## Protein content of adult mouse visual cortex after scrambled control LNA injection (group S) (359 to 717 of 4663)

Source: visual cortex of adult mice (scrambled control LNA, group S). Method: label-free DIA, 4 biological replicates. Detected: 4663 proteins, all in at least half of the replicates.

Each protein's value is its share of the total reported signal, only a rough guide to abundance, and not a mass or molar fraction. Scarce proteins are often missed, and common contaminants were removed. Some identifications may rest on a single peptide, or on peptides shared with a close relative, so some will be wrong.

Rank	Gene	Description	Amount (%)	Detected in
359	Gls	Glutaminase kidney isoform, mitochondrial	0.05	4/4
360	Pdxk	Pyridoxal kinase	0.05	4/4
361	Ywhaq	14-3-3 protein theta	0.05	4/4
362	Hint1	Adenosine 5'-monophosphoramidase HINT1	0.05	4/4
363	Tuba8	Tubulin alpha-8 chain	0.05	4/4
364	Septin5	Septin-5	0.05	4/4
365	Efhd2	EF-hand domain-containing protein D2	0.05	4/4
366	Gnai1	Guanine nucleotide-binding protein G(i) subunit alpha-1	0.05	4/4
367	Dynll2	Dynein light chain 2, cytoplasmic	0.05	4/4
368	Rpsa	Small ribosomal subunit protein uS2	0.049	4/4
369	Atp5f1e	ATP synthase F(1) complex subunit epsilon, mitochondrial	0.049	4/4
370	Rps15a	Small ribosomal subunit protein uS8	0.049	4/4
371	Cox7a2	Cytochrome c oxidase subunit 7A2, mitochondrial	0.049	4/4
372	Acox1	Peroxisomal acyl-coenzyme A oxidase 1	0.048	4/4
373	Atp5if1	ATPase inhibitor, mitochondrial	0.048	4/4
374	Eif4h	Eukaryotic translation initiation factor 4H	0.048	4/4
375	Ndufs7	NADH dehydrogenase [ubiquinone] iron-sulfur protein 7, mitochondrial	0.048	4/4
376	Ube2n	Ubiquitin-conjugating enzyme E2 N	0.048	4/4
377	Rab8a	Ras-related protein Rab-8A	0.048	4/4
378	Ncan	Neurocan core protein	0.048	4/4
379	Rpl27a	Large ribosomal subunit protein uL15	0.048	4/4
380	Atp1a4	Sodium/potassium-transporting ATPase subunit alpha-4	0.047	4/4
381	Cisd1	CDGSH iron-sulfur domain-containing protein 1	0.047	4/4
382	Ahcyl1	S-adenosylhomocysteine hydrolase-like protein 1	0.047	4/4
383	Vim	Vimentin	0.047	4/4
384	Hsp90b1	Endoplasmin	0.047	4/4
385	Pafah1b1	Platelet-activating factor acetylhydrolase IB subunit beta	0.047	4/4
386	Igsf8	Immunoglobulin superfamily member 8	0.047	4/4
387	Cadm3	Cell adhesion molecule 3	0.047	4/4
388	Maoa	Amine oxidase [flavin-containing] A	0.047	4/4
389	Camk2d	Calcium/calmodulin-dependent protein kinase type II subunit delta	0.047	4/4
390	Rps9	Small ribosomal subunit protein uS4	0.047	4/4
391	Ppp1ca	Serine/threonine-protein phosphatase PP1-alpha catalytic subunit	0.046	4/4
392	Apoe	Apolipoprotein E	0.046	4/4
393	Septin3	Neuronal-specific septin-3	0.046	4/4
394	Capzb	F-actin-capping protein subunit beta	0.046	4/4
395	Mag	Myelin-associated glycoprotein	0.046	4/4
396	Ganab	Neutral alpha-glucosidase AB	0.046	4/4
397	Map4	Microtubule-associated protein 4	0.046	4/4
398	Rps25	Small ribosomal subunit protein eS25	0.046	4/4
399	Itpr1	Inositol 1,4,5-trisphosphate-gated calcium channel ITPR1	0.046	4/4
400	Cend1	Cell cycle exit and neuronal differentiation protein 1	0.046	4/4
401	Anxa6	Annexin A6	0.046	4/4
402	Dmtn	Dematin	0.046	4/4
403	Hsph1	Heat shock protein 105 kDa	0.045	4/4
404	Bcan	Brevican core protein	0.045	4/4
405	Rps4x	Small ribosomal subunit protein eS4	0.045	4/4
406	Fabp5	Fatty acid-binding protein 5	0.045	4/4
407	Pura	Transcriptional activator protein Pur-alpha	0.045	4/4
408	Rps18	Small ribosomal subunit protein uS13	0.045	4/4
409	Actr2	Actin-related protein 2	0.045	4/4
410	Sars1	Serine--tRNA ligase, cytoplasmic	0.045	4/4
411	Nckap1	Nck-associated protein 1	0.045	4/4
412	Srsf3	Serine/arginine-rich splicing factor 3	0.044	4/4
413	Plcb1	1-phosphatidylinositol 4,5-bisphosphate phosphodiesterase beta-1	0.044	4/4
414	L1cam	Neural cell adhesion molecule L1	0.044	4/4
415	Map1lc3b	Microtubule-associated protein 1 light chain 3 beta	0.044	4/4
416	Ptprz1	Receptor-type tyrosine-protein phosphatase zeta	0.044	4/4
417	Akr1b1	Aldo-keto reductase family 1 member B1	0.044	4/4
418	Kif27	Kinesin-like protein KIF27	0.044	4/4
419	Rpl6	Large ribosomal subunit protein eL6	0.044	4/4
420	Necap1	Adaptin ear-binding coat-associated protein 1	0.044	4/4
421	Napb	Beta-soluble NSF attachment protein	0.044	4/4
422	Fus	RNA-binding protein FUS	0.044	4/4
423	Idh3g	Isocitrate dehydrogenase [NAD] subunit gamma 1, mitochondrial	0.044	4/4
424	Pdcd6ip	Programmed cell death 6-interacting protein	0.044	4/4
425	Mapre3	Microtubule-associated protein RP/EB family member 3	0.044	4/4
426	Cplx2	Complexin-2	0.043	4/4
427	Rpl13	Large ribosomal subunit protein eL13	0.043	4/4
428	Pde1b	Dual specificity calcium/calmodulin-dependent 3',5'-cyclic nucleotide phosphodiesterase 1B	0.043	4/4
429	Rtn4	Reticulon-4	0.043	4/4
430	Snrpg	Small nuclear ribonucleoprotein G	0.043	4/4
431	Rps13	Small ribosomal subunit protein uS15	0.043	4/4
432	Immt	MICOS complex subunit Mic60	0.043	4/4
433	Cct8	T-complex protein 1 subunit theta	0.043	4/4
434	Dync1h1	Cytoplasmic dynein 1 heavy chain 1	0.043	4/4
435	Scamp5	Secretory carrier-associated membrane protein 5	0.043	4/4
436	Cep152	Centrosomal protein of 152 kDa	0.043	4/4
437	Pcp4	Calmodulin regulator protein PCP4	0.042	4/4
438	Pfkl	ATP-dependent 6-phosphofructokinase, liver type	0.042	4/4
439	Pfn1	Profilin-1	0.042	4/4
440	Ap2s1	AP-2 complex subunit sigma	0.042	4/4
441	Macroh2a1	Core histone macro-H2A.1	0.042	4/4
442	Mapk1	Mitogen-activated protein kinase 1	0.042	4/4
443	Esd	S-formylglutathione hydrolase	0.042	4/4
444	Cotl1	Coactosin-like protein	0.042	4/4
445	Arpc3	Actin-related protein 2/3 complex subunit 3	0.042	4/4
446	Lsamp	Limbic system-associated membrane protein	0.042	4/4
447	Rps16	Small ribosomal subunit protein uS9	0.042	4/4
448	Pld3	5'-3' exonuclease PLD3	0.042	4/4
449	Cltb	Clathrin light chain B	0.042	4/4
450	Skp1	S-phase kinase-associated protein 1	0.042	4/4
451	Pea15	Astrocytic phosphoprotein PEA-15	0.041	4/4
452	Apoo	MICOS complex subunit Mic26	0.041	4/4
453	Arpc5l	Actin-related protein 2/3 complex subunit 5-like protein	0.041	4/4
454	Pdxp	Chronophin	0.041	4/4
455	Smtn	Smoothelin	0.041	4/4
456	Gars1	Glycine--tRNA ligase	0.041	4/4
457	Rbm38	RNA-binding protein 38	0.041	4/4
458	Prkcg	Protein kinase C gamma type	0.04	4/4
459	Ahcyl2	Putative adenosylhomocysteinase 3	0.04	4/4
460	Tubg1	Tubulin gamma-1 chain	0.04	4/4
461	Cadps	Calcium-dependent secretion activator 1	0.04	4/4
462	Etfb	Electron transfer flavoprotein subunit beta	0.04	4/4
463	Hnrnpc	Heterogeneous nuclear ribonucleoproteins C1/C2	0.04	4/4
464	Slc22a1	Solute carrier family 22 member 1	0.04	4/4
465	Otub1	Ubiquitin thioesterase OTUB1	0.04	4/4
466	Ndufa10	NADH dehydrogenase [ubiquinone] 1 alpha subcomplex subunit 10, mitochondrial	0.04	4/4
467	Cct3	T-complex protein 1 subunit gamma	0.04	4/4
468	Echdc1	Ethylmalonyl-CoA decarboxylase	0.04	4/4
469	Glo1	Lactoylglutathione lyase	0.04	4/4
470	Ndufa8	NADH dehydrogenase [ubiquinone] 1 alpha subcomplex subunit 8	0.04	4/4
471	Palm	Paralemmin-1	0.04	4/4
472	Rap1a	Ras-related protein Rap-1A	0.04	4/4
473	Dnm2	Dynamin-2	0.04	4/4
474	Qdpr	Dihydropteridine reductase	0.04	4/4
475	Nherf1	Na(+)/H(+) exchange regulatory cofactor NHE-RF1	0.04	4/4
476	Klhl10	Kelch-like protein 10	0.039	4/4
477	Slc25a22	Mitochondrial glutamate carrier 1	0.039	4/4
478	Pak1	Serine/threonine-protein kinase PAK 1	0.039	4/4
479	H1-5	Histone H1.5	0.039	4/4
480	Ddx39b	Spliceosome RNA helicase Ddx39b	0.039	4/4
481	Synj1	Synaptojanin-1	0.039	4/4
482	Rasa4	Ras GTPase-activating protein 4	0.039	4/4
483	Blmh	Bleomycin hydrolase	0.039	4/4
484	Ndufs4	NADH dehydrogenase [ubiquinone] iron-sulfur protein 4, mitochondrial	0.039	4/4
485	Hnrnpdl	Heterogeneous nuclear ribonucleoprotein D-like	0.039	4/4
486	Rps19	Small ribosomal subunit protein eS19	0.039	4/4
487	Ap2a2	AP-2 complex subunit alpha-2	0.038	4/4
488	Baiap2	BAR/IMD domain-containing adapter protein 2	0.038	4/4
489	Gpd1	Glycerol-3-phosphate dehydrogenase [NAD(+)], cytoplasmic	0.038	4/4
490	Atp5mj	ATP synthase F(0) complex subunit j, mitochondrial	0.038	4/4
491	Cbr1	Carbonyl reductase [NADPH] 1	0.038	4/4
492	Hand2	Heart- and neural crest derivatives-expressed protein 2	0.038	4/4
493	Nfu1	NFU1 iron-sulfur cluster scaffold homolog, mitochondrial	0.038	4/4
494	Crip2	Cysteine-rich protein 2	0.038	4/4
495	Gpm6b	Neuronal membrane glycoprotein M6-b	0.038	4/4
496	Gna11	Guanine nucleotide-binding protein subunit alpha-11	0.038	4/4
497	Hspa4l	Heat shock 70 kDa protein 4L	0.038	4/4
498	Rab2a	Ras-related protein Rab-2A	0.037	4/4
499	Ddah1	N(G),N(G)-dimethylarginine dimethylaminohydrolase 1	0.037	4/4
500	Rps14	Small ribosomal subunit protein uS11	0.037	4/4
501	Rack1	Small ribosomal subunit protein RACK1	0.037	4/4
502	Rab10	Ras-related protein Rab-10	0.037	4/4
503	Snca	Alpha-synuclein	0.037	4/4
504	Lrrc8b	Volume-regulated anion channel subunit LRRC8B	0.037	4/4
505	Pdap1	28 kDa heat- and acid-stable phosphoprotein	0.037	4/4
506	Acp1	Low molecular weight phosphotyrosine protein phosphatase	0.037	4/4
507	Vipas39	Spermatogenesis-defective protein 39 homolog	0.037	4/4
508	Atp6v1h	V-type proton ATPase subunit H	0.037	4/4
509	Ank2	Ankyrin-2	0.036	4/4
510	Cdc42	Cell division control protein 42 homolog	0.036	4/4
511	Tlr13	Toll-like receptor 13	0.036	4/4
512	Lgi1	Leucine-rich glioma-inactivated protein 1	0.036	4/4
513	Atp2b4	Plasma membrane calcium-transporting ATPase 4	0.036	4/4
514	Aldh5a1	Succinate-semialdehyde dehydrogenase, mitochondrial	0.036	4/4
515	Pcbp2	Poly(rC)-binding protein 2	0.036	4/4
516	Ndufc2	NADH dehydrogenase [ubiquinone] 1 subunit C2	0.036	4/4
517	Arpc2	Actin-related protein 2/3 complex subunit 2	0.036	4/4
518	Mgst3	Glutathione S-transferase 3, mitochondrial	0.036	4/4
519	Cndp2	Cytosolic non-specific dipeptidase	0.036	4/4
520	Psma1	Proteasome subunit alpha type-1	0.036	4/4
521	Ptges3	Prostaglandin E synthase 3	0.036	4/4
522	Cyfip1	Cytoplasmic FMR1-interacting protein 1	0.036	4/4
523	Plpp3	Phospholipid phosphatase 3	0.036	4/4
524	Tiam1	Rho guanine nucleotide exchange factor TIAM1	0.035	4/4
525	Uqcr10	Cytochrome b-c1 complex subunit 9	0.035	4/4
526	Lin7a	Protein lin-7 homolog A	0.035	4/4
527	Bdh1	D-beta-hydroxybutyrate dehydrogenase, mitochondrial	0.035	4/4
528	Nras	GTPase NRas	0.035	4/4
529	Atp6v1c1	V-type proton ATPase subunit C 1	0.035	4/4
530	Cmpk1	UMP-CMP kinase	0.035	4/4
531	Ppp1r7	Protein phosphatase 1 regulatory subunit 7	0.035	4/4
532	Grhpr	Glyoxylate reductase/hydroxypyruvate reductase	0.035	4/4
533	Ehd3	EH domain-containing protein 3	0.035	4/4
534	Prrt2	Proline-rich transmembrane protein 2	0.035	4/4
535	Etfa	Electron transfer flavoprotein subunit alpha, mitochondrial	0.035	4/4
536	Psma4	Proteasome subunit alpha type-4	0.035	4/4
537	Clip1	CAP-Gly domain-containing linker protein 1	0.035	4/4
538	Suclg1	Succinate--CoA ligase [ADP/GDP-forming] subunit alpha, mitochondrial	0.035	4/4
539	Acads	Short-chain specific acyl-CoA dehydrogenase, mitochondrial	0.035	4/4
540	Rdx	Radixin	0.034	4/4
541	Ddx17	Probable ATP-dependent RNA helicase DDX17	0.034	4/4
542	Snrnp70	U1 small nuclear ribonucleoprotein 70 kDa	0.034	4/4
543	Fth1	Ferritin heavy chain	0.034	4/4
544	Cd47	Leukocyte surface antigen CD47	0.034	4/4
545	Rpl7	Large ribosomal subunit protein uL30	0.034	4/4
546	Actr3	Actin-related protein 3	0.034	4/4
547	Hdlbp	Vigilin	0.034	4/4
548	Rpl31	Large ribosomal subunit protein eL31	0.034	4/4
549	Eef1g	Elongation factor 1-gamma	0.034	4/4
550	Hprt1	Hypoxanthine-guanine phosphoribosyltransferase	0.034	4/4
551	Eno3	Beta-enolase	0.034	4/4
552	Bsg	Basigin	0.034	4/4
553	Slc4a4	Electrogenic sodium bicarbonate cotransporter 1	0.034	4/4
554	Rpl7a	Large ribosomal subunit protein eL8	0.034	4/4
555	Pgrmc1	Membrane-associated progesterone receptor component 1	0.034	4/4
556	Gpd1l	Glycerol-3-phosphate dehydrogenase 1-like protein	0.034	4/4
557	Rps6	Small ribosomal subunit protein eS6	0.033	4/4
558	Add1	Alpha-adducin	0.033	4/4
559	Rpl22	Large ribosomal subunit protein eL22	0.033	4/4
560	Akr1a1	Aldo-keto reductase family 1 member A1	0.033	4/4
561	Syngap1	Ras/Rap GTPase-activating protein SynGAP	0.033	4/4
562	Myl6	Myosin light polypeptide 6	0.033	4/4
563	Eif4a2	Eukaryotic initiation factor 4A-II	0.033	4/4
564	Phgdh	D-3-phosphoglycerate dehydrogenase	0.033	4/4
565	Epb41l3	Band 4.1-like protein 3	0.033	4/4
566	Rpl23a	Large ribosomal subunit protein uL23	0.033	4/4
567	Rapgef2	Rap guanine nucleotide exchange factor 2	0.033	4/4
568	Prkaca	cAMP-dependent protein kinase catalytic subunit alpha	0.033	4/4
569	Ptpa	Serine/threonine-protein phosphatase 2A activator	0.033	4/4
570	Cnrip1	CB1 cannabinoid receptor-interacting protein 1	0.033	4/4
571	Psat1	Phosphoserine aminotransferase	0.033	4/4
572	Rab1a	Ras-related protein Rab-1A	0.033	4/4
573	Rab11fip5	Rab11 family-interacting protein 5	0.032	4/4
574	Psmb2	Proteasome subunit beta type-2	0.032	4/4
575	Gap43	Neuromodulin	0.032	4/4
576	Asrgl1	Isoaspartyl peptidase/L-asparaginase	0.032	4/4
577	Vps35	Vacuolar protein sorting-associated protein 35	0.032	4/4
578	Rgs6	Regulator of G-protein signaling 6	0.032	4/4
579	Dynll1	Dynein light chain 1, cytoplasmic	0.032	4/4
580	Rida	2-iminobutanoate/2-iminopropanoate deaminase	0.032	4/4
581	Cryab	Alpha-crystallin B chain	0.032	4/4
582	Septin8	Septin-8	0.032	4/4
583	Cadps2	Calcium-dependent secretion activator 2	0.032	4/4
584	Pcbp1	Poly(rC)-binding protein 1	0.032	4/4
585	Hnrnph1	Heterogeneous nuclear ribonucleoprotein H	0.032	4/4
586	Tceal5	Transcription elongation factor A protein-like 5	0.032	4/4
587	Rps7	Small ribosomal subunit protein eS7	0.032	4/4
588	Rad23b	UV excision repair protein RAD23 homolog B	0.032	4/4
589	Negr1	Neuronal growth regulator 1	0.032	4/4
590	Septin6	Septin-6	0.031	4/4
591	Ndufv3	NADH dehydrogenase [ubiquinone] flavoprotein 3, mitochondrial	0.031	4/4
592	Bsn	Protein bassoon	0.031	4/4
593	Cct6a	T-complex protein 1 subunit zeta	0.031	4/4
594	Uqcr11	Cytochrome b-c1 complex subunit 10	0.031	4/4
595	Prdm16	Histone-lysine N-methyltransferase PRDM16	0.031	4/4
596	Rpl8	Large ribosomal subunit protein uL2	0.031	4/4
597	Adprh	ADP-ribosylhydrolase ARH1	0.031	4/4
598	Rpl4	Large ribosomal subunit protein uL4	0.031	4/4
599	Rpl13a	Large ribosomal subunit protein uL13	0.031	4/4
600	Csrp1	Cysteine and glycine-rich protein 1	0.031	4/4
601	Vamp1	Vesicle-associated membrane protein 1	0.031	4/4
602	Mcu	Calcium uniporter protein, mitochondrial	0.031	4/4
603	Atp6v1d	V-type proton ATPase subunit D	0.031	4/4
604	Srsf1	Serine/arginine-rich splicing factor 1	0.031	4/4
605	Plxnb2	Plexin-B2	0.031	4/4
606	Pc	Pyruvate carboxylase, mitochondrial	0.031	4/4
607	Hadhb	Trifunctional enzyme subunit beta, mitochondrial	0.031	4/4
608	Ndufb4	NADH dehydrogenase [ubiquinone] 1 beta subcomplex subunit 4	0.031	4/4
609	Gng12	Guanine nucleotide-binding protein G(I)/G(S)/G(O) subunit gamma-12	0.031	4/4
610	Camkv	CaM kinase-like vesicle-associated protein	0.031	4/4
611	Ctsd	Cathepsin D	0.031	4/4
612	Sv2b	Synaptic vesicle glycoprotein 2B	0.031	4/4
613	Tubal3	Tubulin alpha chain-like 3	0.031	4/4
614	Sumo3	Small ubiquitin-related modifier 3	0.031	4/4
615	Acot13	Acyl-coenzyme A thioesterase 13	0.03	4/4
616	Sec22b	Vesicle-trafficking protein SEC22b	0.03	4/4
617	Slc2a3	Solute carrier family 2, facilitated glucose transporter member 3	0.03	4/4
618	S100b	Protein S100-B	0.03	4/4
619	Myh9	Myosin-9	0.03	4/4
620	Dnm1l	Dynamin-1-like protein	0.03	4/4
621	Rpl26	Large ribosomal subunit protein uL24	0.03	4/4
622	Taldo1	Transaldolase	0.03	4/4
623	Rab14	Ras-related protein Rab-14	0.03	4/4
624	Gatd3	Glutamine amidotransferase-like class 1 domain-containing protein 3, mitochondrial	0.03	4/4
625	Hras	GTPase HRas	0.03	4/4
626	Myh10	Myosin-10	0.03	4/4
627	Oat	Ornithine aminotransferase, mitochondrial	0.03	4/4
628	Rpl3	Large ribosomal subunit protein uL3	0.03	4/4
629	Ndufb8	NADH dehydrogenase [ubiquinone] 1 beta subcomplex subunit 8, mitochondrial	0.03	4/4
630	Acyp1	Acylphosphatase-1	0.03	4/4
631	Rps8	Small ribosomal subunit protein eS8	0.03	4/4
632	Canx	Calnexin	0.03	4/4
633	Lmna	Prelamin-A/C	0.03	4/4
634	Actr1b	Beta-centractin	0.03	4/4
635	Eef1b	Elongation factor 1-beta	0.03	4/4
636	Cyrib	CYFIP-related Rac1 interactor B	0.03	4/4
637	Lancl2	LanC-like protein 2	0.029	4/4
638	Cyb5b	Cytochrome b5 type B	0.029	4/4
639	Dctn2	Dynactin subunit 2	0.029	4/4
640	Ndufb7	NADH dehydrogenase [ubiquinone] 1 beta subcomplex subunit 7	0.029	4/4
641	Nipsnap1	Protein NipSnap homolog 1	0.029	4/4
642	Sh3glb2	Endophilin-B2	0.029	4/4
643	Ranbp1	Ran-specific GTPase-activating protein	0.029	4/4
644	Gng7	Guanine nucleotide-binding protein G(I)/G(S)/G(O) subunit gamma-7	0.029	4/4
645	Tmem65	Transmembrane protein 65	0.029	4/4
646	St13	Hsc70-interacting protein	0.029	4/4
647	Hnrnpl	Heterogeneous nuclear ribonucleoprotein L	0.029	4/4
648	Cand1	Cullin-associated NEDD8-dissociated protein 1	0.029	4/4
649	Epn1	Epsin-1	0.029	4/4
650	Slc4a10	Sodium-driven chloride bicarbonate exchanger	0.029	4/4
651	Dpysl4	Dihydropyrimidinase-related protein 4	0.028	4/4
652	Psd3	PH and SEC7 domain-containing protein 3	0.028	4/4
653	Rbmx	RNA-binding motif protein, X chromosome	0.028	4/4
654	Rpl27	Large ribosomal subunit protein eL27	0.028	4/4
655	Fxyd1	Phospholemman	0.028	4/4
656	Kng1	Kininogen-1	0.028	4/4
657	Cct2	T-complex protein 1 subunit beta	0.028	4/4
658	H1-0	Histone H1.0	0.028	4/4
659	Mtch2	Mitochondrial carrier homolog 2	0.028	4/4
660	Psma7	Proteasome subunit alpha type-7	0.028	4/4
661	Dbn1	Drebrin	0.028	4/4
662	Atp6v1g2	V-type proton ATPase subunit G 2	0.028	4/4
663	Rab5c	Ras-related protein Rab-5C	0.028	4/4
664	Orc5	Origin recognition complex subunit 5	0.028	4/4
665	Aldh7a1	Alpha-aminoadipic semialdehyde dehydrogenase	0.028	4/4
666	Mpc2	Mitochondrial pyruvate carrier 2	0.028	4/4
667	Psmb6	Proteasome subunit beta type-6	0.028	4/4
668	Hars1	Histidine--tRNA ligase, cytoplasmic	0.028	4/4
669	Cldn11	Claudin-11	0.028	4/4
670	Gsta4	Glutathione S-transferase A4	0.028	4/4
671	Wasf1	Actin-binding protein WASF1	0.028	4/4
672	Rpl17	Large ribosomal subunit protein uL22	0.027	4/4
673	Pin1	Peptidyl-prolyl cis-trans isomerase NIMA-interacting 1	0.027	4/4
674	Map1s	Microtubule-associated protein 1S	0.027	4/4
675	Mtpn	Myotrophin	0.027	4/4
676	Diras2	GTP-binding protein Di-Ras2	0.027	4/4
677	Rps10	Small ribosomal subunit protein eS10	0.027	4/4
678	Sfpq	Splicing factor, proline- and glutamine-rich	0.027	4/4
679	Matr3	Matrin-3	0.027	4/4
680	Gprin1	G protein-regulated inducer of neurite outgrowth 1	0.027	4/4
681	Ncl	Nucleolin	0.027	4/4
682	Cyfip2	Cytoplasmic FMR1-interacting protein 2	0.027	4/4
683	Ndufa7	NADH dehydrogenase [ubiquinone] 1 alpha subcomplex subunit 7	0.027	4/4
684	Glrx	Glutaredoxin-1	0.027	4/4
685	Sfxn5	Sideroflexin-5	0.027	4/4
686	Atl1	Atlastin-1	0.026	4/4
687	Ap3b2	AP-3 complex subunit beta-2	0.026	4/4
688	Synpo	Synaptopodin	0.026	4/4
689	Tom1l2	TOM1-like protein 2	0.026	4/4
690	Samm50	Sorting and assembly machinery component 50 homolog	0.026	4/4
691	Rhoa	Transforming protein RhoA	0.026	4/4
692	Fasn	Fatty acid synthase	0.026	4/4
693	Actn4	Alpha-actinin-4	0.026	4/4
694	Dnajc6	Auxilin	0.026	4/4
695	Ndufa5	NADH dehydrogenase [ubiquinone] 1 alpha subcomplex subunit 5	0.026	4/4
696	Dynlrb1	Dynein light chain roadblock-type 1	0.026	4/4
697	Nap1l1	Nucleosome assembly protein 1-like 1	0.026	4/4
698	Ephb6	Ephrin type-B receptor 6	0.026	4/4
699	Dbnl	Drebrin-like protein	0.026	4/4
700	Opa1	Dynamin-like GTPase OPA1, mitochondrial	0.026	4/4
701	Polr2i	DNA-directed RNA polymerase II subunit RPB9	0.026	3/4
702	Gnaz	Guanine nucleotide-binding protein G(z) subunit alpha	0.026	4/4
703	Gnaq	Guanine nucleotide-binding protein G(q) subunit alpha	0.026	4/4
704	Syt12	Synaptotagmin-12	0.026	4/4
705	Vapa	Vesicle-associated membrane protein-associated protein A	0.026	4/4
706	Apoa1	Apolipoprotein A-I	0.026	4/4
707	Tsc22d4	TSC22 domain family protein 4	0.026	4/4
708	Psmc4	26S proteasome regulatory subunit 6B	0.026	4/4
709	Usp14	Ubiquitin carboxyl-terminal hydrolase 14	0.026	4/4
710	Tmod2	Tropomodulin-2	0.025	4/4
711	Eif5a	Eukaryotic translation initiation factor 5A-1	0.025	4/4
712	Me1	NADP-dependent malic enzyme	0.025	4/4
713	Epdr1	Mammalian ependymin-related protein 1	0.025	4/4
714	Atp6v0c	V-type proton ATPase 16 kDa proteolipid subunit c	0.025	4/4
715	Rps2	Small ribosomal subunit protein uS5	0.025	4/4
716	Mobp	Myelin-associated oligodendrocyte basic protein	0.025	4/4
717	Nefh	Neurofilament heavy polypeptide	0.025	4/4